**Pomgnt2, Protein O-linked-mannose beta-1,4-N-acetylglucosaminyltransferase 2 in Rattus norvegicus [Q5NDF0]**

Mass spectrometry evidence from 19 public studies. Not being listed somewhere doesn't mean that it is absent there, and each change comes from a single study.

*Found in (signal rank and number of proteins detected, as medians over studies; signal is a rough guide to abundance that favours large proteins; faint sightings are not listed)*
• spinal cord; #1900 of 4900 (3 studies, 270 to 2200)
• cerebellar white matter; #2000 of 4900 (1 study)
• cerebellum molecular layer; #2100 of 5100 (1 study)
• medial amygdala; #2000 of 4500 (1 study)
• brain; #2400 of 5500 (2 studies, 1900 to 2900)
• cultured neuronal cells; #2800 of 6300 (1 study)
• frontal cortex; #2900 of 6700 (1 study)
• hippocampus; #3100 of 6400 (4 studies, 1600 to 4000)
• lateral septum; #2600 of 3800 (1 study)
• INS-1E cells; #4200 of 10000 (1 study)
• cortical neurons; #2900 of 4700 (1 study)
• neurointermediate lobe of pituitary; #4500 of 7400 (2 studies, 4400 to 4600)

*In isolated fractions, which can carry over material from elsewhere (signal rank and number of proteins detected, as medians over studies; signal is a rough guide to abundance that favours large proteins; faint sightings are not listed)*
• INS-1E cells, membranes; #2400 of 9300 (1 study)
• INS-1E cells, nucleus; #2600 of 9300 (1 study)

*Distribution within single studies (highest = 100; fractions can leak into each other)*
• fractions of INS-1E cells: nucleus 100, membranes 95, whole 46, cytoplasm 4

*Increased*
• 1 day of differentiation vs undifferentiated myoblasts, in membrane-enriched fraction of rat L6 myoblast cell line differentiated into myotubes: 1.4-fold (n=3)

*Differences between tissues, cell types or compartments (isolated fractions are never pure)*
• cytoplasm vs total lysate, in Rattus norvegicus INS-1E cells: 17-fold lower (n=3)
• membrane fraction vs total lysate, in Rattus norvegicus INS-1E cells: 1.7-fold higher (n=3)
• nucleus vs total lysate, in Rattus norvegicus INS-1E cells: 2.1-fold higher (n=3)